**Srg2, GH19118p, Drosophila melanogaster**

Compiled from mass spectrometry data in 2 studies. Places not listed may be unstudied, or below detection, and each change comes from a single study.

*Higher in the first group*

  POLγ exonuclease-deficient mtDNA mutator vs tamas wild-type control — whole third instar Drosophila melanogaster larvae — quantified only in mutator (n=4)

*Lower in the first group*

  P. entomophila infection (6 h) vs uninfected — dissected guts of adult male Drosophila melanogaster — 1.5x (n=5)
  P. entomophila infection (16 h) vs uninfected — dissected guts of adult male Drosophila melanogaster — 2.2x (n=5)
  P. entomophila infection (16 h) vs uninfected — dissected guts of adult female Drosophila melanogaster — 2.8x (n=5)